rlhA 23S rRNA 5-hydroxycytidine C2501 synthase, Escherichia coli [P76104]

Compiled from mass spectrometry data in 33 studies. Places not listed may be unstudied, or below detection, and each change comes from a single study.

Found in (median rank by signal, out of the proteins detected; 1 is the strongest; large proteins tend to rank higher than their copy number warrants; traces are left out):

cultured cells (Escherichia coli with Escherichia virus T7): no. 810 of 2700 (1 study)
cultured cells: no. 1100 of 2000 (23 studies, middle half 890 to 1200)
cultured cells (Escherichia coli with Piromyces finnis): no. 1100 of 1600 (1 study)
cultured cells (Escherichia coli with Escherichia phage hildybeyeler): no. 1300 of 2400 (1 study)

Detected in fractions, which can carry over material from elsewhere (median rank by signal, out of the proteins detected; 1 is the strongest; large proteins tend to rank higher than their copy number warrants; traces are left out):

cultured cells, 30S ribosomal particles: no. 230 of 1000 (1 study)

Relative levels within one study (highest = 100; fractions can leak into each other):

fractions of cultured cells: membrane vesicles, gradient fraction 2 100, membrane vesicles 83, membrane vesicles, gradient fraction 8 77, membrane vesicles, gradient fraction 10 77, down to membrane vesicles, gradient fraction 5 55

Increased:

biofilms of Escherichia coli strain Ec775; TMN vs water control: 2.1-fold (n=4)
Escherichia coli MG1655 cells grown in LB; dnaKJ and lon deletion vs wild type: 1.9-fold (n=2)
Escherichia coli W3110 Δrha cells carrying a rhamnose-inducible expression vector, grown in LB; periplasmic hGH production (PhoA signal peptide) vs empty vector: quantified only in PhoA-hGH (n=3)
Escherichia coli K-12 cells growing in LB; 45 min outgrowth vs stationary phase (0 min): 51-fold (n=2)
Escherichia coli K-12 cells growing in LB; 90 min outgrowth vs stationary phase (0 min): 110-fold (n=2)
Escherichia coli ATCC 25922 grown to early stationary phase in Mueller-Hinton broth; nitroxoline-resistant mutant M1 vs wild type: 3.8-fold (n=4)
Escherichia coli ATCC 25922 grown to early stationary phase in Mueller-Hinton broth; nitroxoline-resistant mutant M7 vs wild type: 2.6-fold (n=4)
Escherichia coli K-12 MG1655 cultures; lon E240K suppressor vs rnpA49 parent, both at 30 C: 2.4-fold (n=2)
Escherichia coli K-12 MG1655 cultures; lon E240K suppressor vs rnpA49 parent, both at 40 C: 4.5-fold (n=2)
Escherichia coli K-12 MG1655 cultures; 5x rnpA49 amplification vs rnpA49 parent, both at 30 C: 1.4-fold (n=2)
Escherichia coli K-12 MG1655 cultures; 5x rnpA49 amplification vs rnpA49 parent, both at 40 C: 2.5-fold (n=2)
Escherichia coli ATCC 25922 cells grown in LB to early stationary phase; corramycin (0.125x MIC) vs DMSO: 2.8-fold (n=4)

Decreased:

Escherichia coli K-12 cells; editing-deficient IleRS vs wild-type IleRS, both with clpB deletion and valine added: 3-fold (n=4)
Escherichia coli K-12 cells; editing-deficient IleRS vs wild-type IleRS, both with clpB deletion and norvaline added: 3.3-fold (n=4)
Escherichia coli K-12 cells; valine added vs no addition, editing-deficient IleRS with clpB deletion: 3.8-fold (n=4)
Escherichia coli K-12 cells; norvaline added vs no addition, editing-deficient IleRS with clpB deletion: 4.9-fold (n=4); this study has 2 more such comparisons
Escherichia coli K-12 MG1655 cells grown in MOPS glucose minimal medium; fur deletion vs wild type, aerobic growth: 1.9-fold (n=3)
Escherichia coli K-12 cultures grown in LB; carbon starvation (4 h in M9 salts without carbon) vs exponential growth in LB: 41-fold (n=2)
20S particles from sucrose gradients of Escherichia coli K-12 cells vs 30S ribosomal particles from sucrose gradients of Escherichia coli K-12 cells; 20S particles vs 30S particles, both in rneΔMTS strain: 7.7-fold (n=3)
Escherichia coli K-12 DH5α cells grown in M9LB medium; early stationary phase vs exponential phase: 1.6-fold (n=3)
OOPS interphase (protein-RNA adducts) from UV-cross-linked Escherichia coli K-12 DH5α cells grown in M9LB medium; early stationary phase vs exponential phase: 2.1-fold (n=3)
Escherichia coli clinical isolate FI10 cultures in LB medium; recA deletion vs wild type, both treated with ciprofloxacin: 1.8-fold (n=6)
soluble fraction of E. coli delta metC cells grown in minimal medium to stationary phase; Resc4 expression vs natural metC expression: 2.4-fold (n=3)

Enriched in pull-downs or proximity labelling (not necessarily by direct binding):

anti-FLAG pull-downs from formaldehyde-crosslinked Escherichia coli MG1655 cultures; RpoC-3xFLAG pull-down vs no-FLAG control pull-down: 3.8-fold (n=3)